EGK_04303 CAP-Gly domain-containing protein in Macaca mulatta

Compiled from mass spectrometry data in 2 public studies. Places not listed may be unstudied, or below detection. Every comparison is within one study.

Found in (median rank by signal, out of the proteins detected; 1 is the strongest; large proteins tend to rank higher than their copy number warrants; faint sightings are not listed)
* facial skin	no. 340 of 3400 (1 study)
* hypothalamus	no. 1500 of 6100 (1 study)
* superior temporal gyrus	no. 1700 of 6000 (1 study)
* supramarginal gyrus	no. 1800 of 6200 (1 study)
* skeletal muscle	no. 1000 of 2000 (1 study)
* skin of back	no. 1800 of 5300 (1 study)
* aortic arch	no. 2100 of 4800 (1 study)
* hippocampus	no. 2300 of 5800 (1 study)
* lung	no. 2600 of 6200 (1 study)
* femoral vein	no. 2300 of 3300 (1 study)
* pancreas	no. 3000 of 5300 (1 study)
* carotid artery	no. 2800 of 4500 (1 study)
* femoral artery	no. 2400 of 3500 (1 study)
* adrenal gland	no. 3600 of 7100 (1 study)
* cecum	no. 3600 of 6500 (1 study)
* thyroid gland	no. 3500 of 5000 (1 study)
* fallopian tube	no. 3900 of 6400 (1 study)
* kidney	no. 3800 of 5900 (1 study)
* stomach	no. 4000 of 6600 (1 study)

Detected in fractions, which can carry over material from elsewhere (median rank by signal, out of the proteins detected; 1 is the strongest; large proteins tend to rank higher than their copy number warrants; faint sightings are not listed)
* prefrontal cortex, heat-stable fraction	no. 69 of 1200 (1 study)